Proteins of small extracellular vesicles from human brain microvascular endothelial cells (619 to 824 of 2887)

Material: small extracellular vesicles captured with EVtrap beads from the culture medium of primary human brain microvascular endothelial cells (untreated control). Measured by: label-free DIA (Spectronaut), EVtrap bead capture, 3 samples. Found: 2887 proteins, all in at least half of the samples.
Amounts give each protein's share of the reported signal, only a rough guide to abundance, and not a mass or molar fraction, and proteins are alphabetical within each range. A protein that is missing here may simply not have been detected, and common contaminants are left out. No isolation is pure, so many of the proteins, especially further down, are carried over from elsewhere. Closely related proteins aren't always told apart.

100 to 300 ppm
- Very long-chain specific acyl-CoA dehydrogenase, mitochondrial (ACADVL)  annotated in: mitochondrion
- Low molecular weight phosphotyrosine protein phosphatase (ACP1)  annotated in: cytoplasm
- Alpha-actinin-4 (ACTN4)  annotated in: nucleus and cytoplasm
- Agrin (AGRN)  annotated in: secreted and extracellular space
- Aldo-keto reductase family 1 member B1 (AKR1B1)  annotated in: cytoplasm
- Fructose-bisphosphate aldolase C (ALDOC)
- Annexin A11 (ANXA11)  annotated in: cytoplasm and melanosome
- AP-2 complex subunit beta (AP2B1)  annotated in: cell membrane and membrane
- Actin-related protein 2/3 complex subunit 1A (ARPC1A)  annotated in: cytoplasm and cytoskeleton
- V-type proton ATPase catalytic subunit A (ATP6V1A)  annotated in: cytoplasm and cytosol
- Barrier-to-autointegration factor (BANF1)  annotated in: nucleus and chromosome
- Complement component 1 Q subcomponent-binding protein, mitochondrial (C1QBP)  annotated in: mitochondrion and nucleus
- Chromobox protein homolog 3 (CBX3)  annotated in: nucleus
- CD59 glycoprotein (CD59)  annotated in: cell membrane and secreted
- CD9 antigen (CD9)  annotated in: cell membrane and membrane
- Chloride intracellular channel protein 4 (CLIC4)  annotated in: cytoplasm and cytoskeleton
- COP9 signalosome complex subunit 4 (COPS4)  annotated in: cytoplasm and nucleus
- Cytochrome c oxidase subunit 7A2, mitochondrial (COX7A2)  annotated in: mitochondrion
- Cleavage stimulation factor subunit 3 (CSTF3)  annotated in: nucleus
- Catenin beta-1 (CTNNB1)  annotated in: cytoplasm and nucleus
- Cullin-2 (CUL2)  annotated in: nucleus
- NADH-cytochrome b5 reductase 3 (CYB5R3)  annotated in: endoplasmic reticulum and mitochondrion
- ATP-dependent RNA helicase DDX19A (DDX19A)  annotated in: cytoplasm and nucleus
- Nucleolar RNA helicase 2 (DDX21)  annotated in: nucleus and nucleolus
- ATP-dependent RNA helicase DDX42 (DDX42)  annotated in: cytoplasm and nucleus
- Protein diaphanous homolog 1 (DIAPH1)  annotated in: cell membrane and cell projection
- Dickkopf-related protein 1 (DKK1)  annotated in: secreted
- DnaJ homolog subfamily B member 1 (DNAJB1)  annotated in: cytoplasm and nucleus
- DnaJ homolog subfamily B member 11 (DNAJB11)  annotated in: endoplasmic reticulum
- DnaJ homolog subfamily C member 16 (DNAJC16)  annotated in: endoplasmic reticulum
- DnaJ homolog subfamily C member 8 (DNAJC8)  annotated in: nucleus
- Developmentally-regulated GTP-binding protein 1 (DRG1)  annotated in: nucleus and cytoplasm
- Dynein light chain 1, cytoplasmic (DYNLL1)  annotated in: cytoplasm and cytoskeleton
- EF-hand domain-containing protein D2 (EFHD2)  annotated in: membrane raft
- EH domain-containing protein 3 (EHD3)  annotated in: recycling endosome membrane and cell membrane
- Eukaryotic translation initiation factor 2A (EIF2A)
- Eukaryotic translation initiation factor 3 subunit E (EIF3E)  annotated in: cytoplasm and nucleus
- Eukaryotic translation initiation factor 3 subunit F (EIF3F)  annotated in: cytoplasm
- Eukaryotic translation initiation factor 3 subunit I (EIF3I)  annotated in: cytoplasm
- Eukaryotic translation initiation factor 3 subunit J (EIF3J)  annotated in: cytoplasm
- Eukaryotic translation initiation factor 4B (EIF4B)
- ELAV-like protein 1 (ELAVL1)  annotated in: cytoplasm and nucleus
- Protein FAM98A (FAM98A)
- rRNA 2'-O-methyltransferase fibrillarin (FBL)  annotated in: nucleus and nucleolus
- Four and a half LIM domains protein 1 (FHL1)  annotated in: cytoplasm and nucleus
- Peptidyl-prolyl cis-trans isomerase FKBP5 (FKBP5)  annotated in: cytoplasm and nucleus
- Galactokinase (GALK1)
- Glutamine--fructose-6-phosphate aminotransferase [isomerizing] 1 (GFPT1)
- GMP reductase 2 (GMPR2)
- Guanine nucleotide-binding protein G(I)/G(S)/G(O) subunit gamma-12 (GNG12)  annotated in: cell membrane
- N-acetylglucosamine-1-phosphotransferase subunit gamma (GNPTG)  annotated in: secreted and Golgi
- Phospholipid hydroperoxide glutathione peroxidase GPX4 (GPX4)  annotated in: mitochondrion and cytoplasm
- Glyoxylate reductase/hydroxypyruvate reductase (GRHPR)
- Hepatoma-derived growth factor (HDGF)  annotated in: nucleus and cytoplasm
- Probable E3 ubiquitin-protein ligase HECTD4 (HECTD4)  annotated in: membrane
- Adenosine 5'-monophosphoramidase HINT1 (HINT1)  annotated in: cytoplasm and nucleus
- Heme oxygenase 1 (HMOX1)  annotated in: endoplasmic reticulum
- Peroxisomal multifunctional enzyme type 2 (HSD17B4)  annotated in: peroxisome
- Scaffold protein ILK (ILK)  annotated in: cell junction and focal adhesion
- Inosine-5'-monophosphate dehydrogenase 2 (IMPDH2)  annotated in: cytoplasm and nucleus
- Importin-5 (IPO5)  annotated in: cytoplasm and nucleus
- Importin-7 (IPO7)  annotated in: cytoplasm and nucleus
- Kinase D-interacting substrate of 220 kDa (KIDINS220)  annotated in: membrane and late endosome
- Lamin-B1 (LMNB1)  annotated in: nucleus
- Leucine-rich PPR motif-containing protein, mitochondrial (LRPPRC)  annotated in: mitochondrion and nucleus
- Volume-regulated anion channel subunit LRRC8A (LRRC8A)  annotated in: cell membrane and lysosome
- Latent-transforming growth factor beta-binding protein 3 (LTBP3)  annotated in: secreted and extracellular space
- Protein mago nashi homolog (MAGOH/MAGOHB)  annotated in: nucleus and cytoplasm
- Mesencephalic astrocyte-derived neurotrophic factor (MANF)  annotated in: secreted and endoplasmic reticulum
- Mitogen-activated protein kinase 3 (MAPK3)  annotated in: cytoplasm and nucleus
- Microtubule-associated protein RP/EB family member 1 (MAPRE1)  annotated in: cytoplasm and cytoskeleton
- MARCKS-related protein (MARCKSL1)  annotated in: cytoplasm and cytoskeleton
- Midkine (MDK)  annotated in: secreted
- N-alpha-acetyltransferase 15, NatA auxiliary subunit (NAA15)  annotated in: cytoplasm and nucleus
- Nucleosome assembly protein 1-like 4 (NAP1L4)  annotated in: nucleus and cytoplasm
- Alpha-soluble NSF attachment protein (NAPA)  annotated in: cell membrane
- Nck-associated protein 1 (NCKAP1)  annotated in: cell membrane and cell projection
- NADH-ubiquinone oxidoreductase 75 kDa subunit, mitochondrial (NDUFS1)  annotated in: mitochondrion
- Nucleolar protein 56 (NOP56)  annotated in: nucleus and nucleolus
- Nuclear protein localization protein 4 homolog (NPLOC4)  annotated in: cytoplasm and cytosol
- Neuropilin-2 (NRP2)  annotated in: membrane and secreted
- Vesicle-fusing ATPase (NSF)  annotated in: cytoplasm
- Diphosphoinositol polyphosphate phosphohydrolase 2 (NUDT4)  annotated in: cytoplasm
- Nuclear mitotic apparatus protein 1 (NUMA1)  annotated in: nucleus and nucleoplasm
- Dynamin-like GTPase OPA1, mitochondrial (OPA1)  annotated in: mitochondrion
- Protein kinase C and casein kinase substrate in neurons protein 2 (PACSIN2)  annotated in: cytoplasm and cytoskeleton
- Pyruvate dehydrogenase E1 component subunit alpha, somatic form, mitochondrial (PDHA1)  annotated in: mitochondrion
- PDZ and LIM domain protein 5 (PDLIM5)  annotated in: postsynaptic density and presynapse
- D-3-phosphoglycerate dehydrogenase (PHGDH)
- Protein phosphatase 1 regulatory subunit 7 (PPP1R7)  annotated in: nucleus
- Serine/threonine-protein phosphatase 5 (PPP5C)  annotated in: nucleus and cytoplasm
- 26S proteasome regulatory subunit 6B (PSMC4)  annotated in: cytoplasm and nucleus
- 26S proteasome non-ATPase regulatory subunit 12 (PSMD12)
- 26S proteasome non-ATPase regulatory subunit 13 (PSMD13)
- 26S proteasome non-ATPase regulatory subunit 14 (PSMD14)
- Paraspeckle component 1 (PSPC1)  annotated in: nucleus and nucleolus
- Polypyrimidine tract-binding protein 2 (PTBP2)  annotated in: nucleus
- Tyrosine-protein phosphatase non-receptor type 1 (PTPN1)  annotated in: endoplasmic reticulum
- Rab-like protein 3 (RABL3)
- Ras-related C3 botulinum toxin substrate 2 (RAC2)  annotated in: cytoplasm
- RNA-binding protein Raly (RALY)  annotated in: nucleus
- Ran-specific GTPase-activating protein (RANBP1)
- RNA-binding motif protein, X chromosome (RBMX)  annotated in: nucleus
- ATP-dependent DNA helicase Q1 (RECQL)  annotated in: nucleus
- RNA polymerase II-associated protein 1 (RPAP1)  annotated in: nucleus
- Large ribosomal subunit protein uL16 (RPL10)  annotated in: cytoplasm
- Large ribosomal subunit protein uL22 (RPL17)  annotated in: cytoplasm
- Large ribosomal subunit protein eL27 (RPL27)  annotated in: cytoplasm and cytosol
- Large ribosomal subunit protein uL3 (RPL3)  annotated in: nucleus and nucleolus
- Large ribosomal subunit protein uL4 (RPL4)  annotated in: cytoplasm
- Large ribosomal subunit protein uL30 (RPL7)  annotated in: cytoplasm
- Small ribosomal subunit protein eS10 (RPS10)  annotated in: cytoplasm and nucleus
- Small ribosomal subunit protein uS12 (RPS23)  annotated in: cytoplasm and cytosol
- Ubiquitin-ribosomal protein eS31 fusion protein (RPS27A)  annotated in: cytoplasm and nucleus
- Ribosome-binding protein 1 (RRBP1)  annotated in: endoplasmic reticulum
- Syntenin-1 (SDCBP)  annotated in: cell junction and focal adhesion
- sept.09
- Splicing factor 1 (SF1)  annotated in: nucleus
- Splicing factor 3A subunit 1 (SF3A1)  annotated in: nucleus
- ADP/ATP translocase 1 (SLC25A4)  annotated in: mitochondrion and membrane
- Structural maintenance of chromosomes protein 1A (SMC1A)  annotated in: nucleus and chromosome
- WD40 repeat-containing protein SMU1 (SMU1)  annotated in: cytoplasm and nucleus
- U1 small nuclear ribonucleoprotein A (SNRPA)  annotated in: nucleus
- U2 small nuclear ribonucleoprotein A' (SNRPA1)  annotated in: nucleus
- Small nuclear ribonucleoprotein Sm D1 (SNRPD1)  annotated in: cytoplasm and cytosol
- Putative small nuclear ribonucleoprotein G-like protein 15 (SNRPGP15/SNRPG)  annotated in: nucleus
- Stomatin-like protein 2, mitochondrial (STOML2)  annotated in: cell membrane and mitochondrion
- Dolichyl-diphosphooligosaccharide--protein glycosyltransferase subunit STT3A (STT3A)  annotated in: endoplasmic reticulum
- Transaldolase (TALDO1)  annotated in: nucleus and cytoplasm
- Thyroid hormone receptor-associated protein 3 (THRAP3)  annotated in: nucleus and nucleoplasm
- Transformer-2 protein homolog beta (TRA2B)  annotated in: nucleus
- E3 ubiquitin/ISG15 ligase TRIM25 (TRIM25)  annotated in: cytoplasm and stress granule
- Tubulin-like protein alpha-4B (TUBA4B)  annotated in: cytoplasm and cytoskeleton
- Cytochrome b-c1 complex subunit Rieske, mitochondrial (UQCRFS1)  annotated in: mitochondrion
- General vesicular transport factor p115 (USO1)  annotated in: cytoplasm and cytosol
- Vacuolar protein sorting-associated protein 29 (VPS29)  annotated in: cytoplasm and membrane
- Vacuolar protein sorting-associated protein 4B (VPS4B)  annotated in: late endosome membrane
- 14-3-3 protein theta (YWHAQ)  annotated in: cytoplasm
- 14-3-3 protein zeta/delta (YWHAZ)  annotated in: cytoplasm and melanosome

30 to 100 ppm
- Long-chain-fatty-acid--CoA ligase 4 (ACSL4)  annotated in: mitochondrion and peroxisome
- Adenosine kinase (ADK)  annotated in: nucleus and cytoplasm
- AP-2 complex subunit sigma (AP2S1)  annotated in: cell membrane and membrane
- Rho GDP-dissociation inhibitor 2 (ARHGDIB)  annotated in: cytoplasm and cytosol
- Sarcoplasmic/endoplasmic reticulum calcium ATPase 2 (ATP2A2)  annotated in: endoplasmic reticulum and sarcoplasmic reticulum membrane
- ATP5H
- Mitotic checkpoint protein BUB3 (BUB3)  annotated in: nucleus and chromosome
- C14orf166
- Cell cycle and apoptosis regulator protein 2 (CCAR2)  annotated in: nucleus and cytoplasm
- Clathrin light chain B (CLTB)  annotated in: cytoplasmic vesicle membrane and membrane
- Coactosin-like protein (COTL1)  annotated in: cytoplasm and cytoskeleton
- Cleavage and polyadenylation specificity factor subunit 6 (CPSF6)  annotated in: nucleus and nucleoplasm
- Cathepsin D (CTSD)  annotated in: lysosome and melanosome
- Endothelial differentiation-related factor 1 (EDF1)  annotated in: cytoplasm and nucleus
- Eukaryotic translation initiation factor 3 subunit D (EIF3D)  annotated in: cytoplasm
- Eukaryotic translation initiation factor 4E (EIF4E)  annotated in: cytoplasm and p-body
- Endoplasmic reticulum resident protein 44 (ERP44)  annotated in: endoplasmic reticulum
- NADPH:adrenodoxin oxidoreductase, mitochondrial (FDXR)  annotated in: mitochondrion
- GRB10-interacting GYF protein 2 (GIGYF2)
- Beta-galactosidase (GLB1)  annotated in: lysosome and cytoplasm
- Guanine nucleotide-binding protein subunit alpha-13 (GNA13)  annotated in: cell membrane and melanosome
- Guanine nucleotide-binding protein G(I)/G(S)/G(T) subunit beta-1 (GNB1)
- Heterogeneous nuclear ribonucleoprotein U-like protein 1 (HNRNPUL1)  annotated in: nucleus
- Heterochromatin protein 1-binding protein 3 (HP1BP3)  annotated in: nucleus and chromosome
- 3-hydroxyacyl-CoA dehydrogenase type-2 (HSD17B10)  annotated in: mitochondrion
- MICOS complex subunit MIC60 (IMMT)  annotated in: mitochondrion
- Kinectin (KTN1)  annotated in: endoplasmic reticulum
- U6 snRNA-associated Sm-like protein LSm3 (LSM3)  annotated in: nucleus
- Latent-transforming growth factor beta-binding protein 2 (LTBP2)  annotated in: secreted and extracellular space
- Dual specificity mitogen-activated protein kinase kinase 1 (MAP2K1)  annotated in: cytoplasm and cytoskeleton
- S-adenosylmethionine synthase isoform type-2 (MAT2A)
- Matrin-3 (MATR3)  annotated in: nucleus
- N-alpha-acetyltransferase 50 (NAA50)  annotated in: cytoplasm and nucleus
- Nucleolar protein 58 (NOP58)  annotated in: nucleus and nucleolus
- Puromycin-sensitive aminopeptidase (NPEPPS)  annotated in: cytoplasm and cytosol
- Oxysterol-binding protein 1 (OSBP)  annotated in: cytoplasm and cytosol
- Bifunctional 3'-phosphoadenosine 5'-phosphosulfate synthase 2 (PAPSS2)
- Programmed cell death protein 10 (PDCD10)  annotated in: cytoplasm and Golgi
- Protein disulfide-isomerase A5 (PDIA5)  annotated in: endoplasmic reticulum
- Presequence protease, mitochondrial (PITRM1)  annotated in: mitochondrion
- Protein PML (PML)  annotated in: nucleus and nucleoplasm
- Phosphomannomutase 2 (PMM2)  annotated in: cytoplasm
- Thioredoxin-dependent peroxide reductase, mitochondrial (PRDX3)  annotated in: mitochondrion and cytoplasm
- cAMP-dependent protein kinase catalytic subunit beta (PRKACB)  annotated in: cytoplasm and cell membrane
- Serine protease 23 (PRSS23)  annotated in: secreted
- Proteasome subunit alpha type-7 (PSMA7)  annotated in: cytoplasm and nucleus
- Glycogen phosphorylase, muscle form (PYGM)
- Ras-related protein Rab-2A (RAB2A)  annotated in: endoplasmic reticulum and melanosome
- Ras-related protein Rab-6A (RAB6A)  annotated in: Golgi and cytoplasmic vesicle
- RNA-binding protein 25 (RBM25)  annotated in: nucleus and cytoplasm
- Large ribosomal subunit protein eL21 (RPL21)  annotated in: cytoplasm and cytosol
- Large ribosomal subunit protein uL29 (RPL35)  annotated in: cytoplasm
- Small ribosomal subunit protein eS26 (RPS26)  annotated in: cytoplasm and cytosol
- Small ribosomal subunit protein eS28 (RPS28)  annotated in: cytoplasm and cytosol
- SUMO-activating enzyme subunit 1 (SAE1)  annotated in: nucleus
- Small COPII coat GTPase SAR1A (SAR1A)  annotated in: endoplasmic reticulum and Golgi
- Protein transport protein Sec61 subunit alpha isoform 1 (SEC61A1)  annotated in: endoplasmic reticulum
- sept.11
- Sideroflexin-3 (SFXN3)  annotated in: mitochondrion
- Sorting nexin-1 (SNX1)  annotated in: endosome membrane and Golgi
- Translocon-associated protein subunit delta (SSR4)  annotated in: endoplasmic reticulum
- Succinate--CoA ligase [ADP/GDP-forming] subunit alpha, mitochondrial (SUCLG1)  annotated in: mitochondrion
- Twinfilin-1 (TWF1)  annotated in: cytoplasm and cytoskeleton
- Twinfilin-2 (TWF2)  annotated in: cytoplasm and cytoskeleton
- Cytochrome b-c1 complex subunit 2, mitochondrial (UQCRC2)  annotated in: mitochondrion
- Ubiquitin carboxyl-terminal hydrolase 5 (USP5)  annotated in: cytoplasm and stress granule
- Ubiquitin carboxyl-terminal hydrolase 9X (USP9X)  annotated in: cytoplasm and cytosol